**Firrm, FIGNL1-interacting regulator of recombination and mitosis in Mus musculus**

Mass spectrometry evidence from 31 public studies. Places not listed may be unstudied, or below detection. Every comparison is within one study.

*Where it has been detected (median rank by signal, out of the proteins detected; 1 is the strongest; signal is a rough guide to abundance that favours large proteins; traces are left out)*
- IMG microglial cells: no. 1100 of 8100 (1 study)
- cortex: no. 1300 of 2500 (1 study)
- Hepa 1-6 cells: no. 3400 of 7800 (1 study)
- embryonic stem cells: no. 3400 of 6400 (9 studies, middle half 2900 to 3600)
- CD8+ T cells: no. 3600 of 6800 (1 study)
- CGR8 cells: no. 3500 of 6000 (1 study)
- somites: no. 4000 of 7500 (1 study)
- spermatogonia: no. 4100 of 7300 (1 study)
- spermatocytes: no. 4200 of 7000 (1 study)
- anterior presomitic mesoderm: no. 4300 of 7500 (1 study)
- posterior presomitic mesoderm: no. 4300 of 7400 (1 study)
- MH22a cells: no. 4100 of 6300 (1 study)
- pluripotent stem cells: no. 4400 of 7000 (1 study)
- testis: no. 5400 of 8900 (2 studies, 4700 to 6100)
- blood progenitor cells: no. 5700 of 8300 (1 study)

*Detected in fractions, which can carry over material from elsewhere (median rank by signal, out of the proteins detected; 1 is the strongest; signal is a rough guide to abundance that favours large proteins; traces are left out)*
- embryonic stem cells, chromatin: no. 2100 of 7900 (1 study)

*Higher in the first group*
- activated vs naive, in primary B cells from mouse lymph nodes: quantified only in Activated control (n=3)
- LPS and IL-4 (24 h) vs naive, in CD19+ B cells sorted from lymph nodes of adult C57BL/6 mice: quantified only in LPS + IL-4 (n=3)
- anti-CD40 + IL-4 (40 h) vs naive, in B cells purified from lymph nodes of adult C57BL/6 mice: quantified only in CD40 + IL-4 (n=3)
- anti-IgM (40 h) vs naive, in B cells purified from lymph nodes of adult C57BL/6 mice: quantified only in IgM (n=3)
- anti-IgM + anti-CD40 (40 h) vs naive, in B cells purified from lymph nodes of adult C57BL/6 mice: quantified only in IgM + CD40 (n=3)
- anti-IgM + anti-CD40 + IL-4 (40 h) vs naive, in B cells purified from lymph nodes of adult C57BL/6 mice: quantified only in IgM + CD40 + IL-4 (n=3)
- anti-IgM + IL-4 (40 h) vs naive, in B cells purified from lymph nodes of adult C57BL/6 mice: quantified only in IgM + IL-4 (n=3)
- late G1 (high phospho-Rb) vs G0/early G1 (low phospho-Rb), in activated OT-1 CD8 T cells expanded in culture from mouse lymph nodes, fixed and sorted by cell cycle phase: 1.7-fold (n=3)
- CD3/CD28 stimulation for 48 h vs not stimulated, Foxk1 knockout, in CD8+ T cells from wild-type mice: quantified only in KO 48 h (n=4)
- 24 h of epiblast-like cell induction vs untreated, in mouse embryonic stem cells (E14TG2a) differentiated towards epiblast-like cells: 1.8-fold (n=4)
- IL-4 vs untreated, in cultured primary mouse mast cells: quantified only in IL-4 (n=4)
- IgE and IL-4 vs untreated, in cultured primary mouse mast cells: quantified only in IgE + IL-4 (n=4)
- IgE and IL-33 vs untreated, in cultured primary mouse mast cells: quantified only in IgE + IL-33 (n=4)
- IL-4 and IL-33 vs untreated, in cultured primary mouse mast cells: quantified only in IL-4 + IL-33 (n=4)
- IgE, IL-4 and IL-33 vs untreated, in cultured primary mouse mast cells: quantified only in IgE + IL-4 + IL-33 (n=4)
- zygotene vs leptotene spermatocytes, in sorted male germ cells from mouse testis: 2-fold (n=3)
- early diplotene vs late pachytene spermatocytes, in sorted male germ cells from mouse testis: 1.6-fold (n=3)
- Mov10l1 conditional knockout vs littermate control, in testes of adult mice: 14-fold (n=5)

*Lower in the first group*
- Eif4a1 knockout vs wild type, in splenic B cells from Cd23-cre mice activated for 24 h on CD40L-expressing feeder cells with IL-4: 2.3-fold (n=3)
- Myc knockout vs control, in splenic follicular B cells from mice, sorted and activated in culture with anti-IgM and IL-4 for 24 h: quantified only in Control (n=3)
- CD3/CD28 activation for 48 h vs non-stimulated, empty vector, in primary CD4+ T cells from mice transduced with an empty vector: 1.8-fold (n=4)
- 200 nM halofuginone (5 h) vs untreated, in eIF2α S/S cells, in mouse embryonic fibroblasts with wild-type eIF2α (S/S): 1.3-fold (n=2)
- Ctu1 knockout vs control, both with 50 nM rapamycin, in mouse EPP2 pancreatic cancer cells with doxycycline-induced Cas9: 1.8-fold (n=5)
- Elp3 knockout vs control, both with 50 nM rapamycin, in mouse EPP2 pancreatic cancer cells with doxycycline-induced Cas9: 2.1-fold (n=5)
- 50 nM rapamycin (40 h) vs DMSO in Ctu1 knockout cells, in mouse EPP2 pancreatic cancer cells with doxycycline-induced Cas9: 1.8-fold (n=5)
- 50 nM rapamycin (40 h) vs DMSO in Elp3 knockout cells, in mouse EPP2 pancreatic cancer cells with doxycycline-induced Cas9: 2-fold (n=5)
- 4F mini-oocytes (day 21) vs in vivo fully grown oocytes, in oocyte-like cells (mini-oocytes) induced in culture from mouse embryonic stem cells vs fully grown oocytes collected from ovaries of mice: quantified only in In vivo oocytes (n=3)
- 8F mini-oocytes (day 21) vs in vivo fully grown oocytes, in oocyte-like cells (mini-oocytes) induced in culture from mouse embryonic stem cells vs fully grown oocytes collected from ovaries of mice: quantified only in In vivo oocytes (n=3)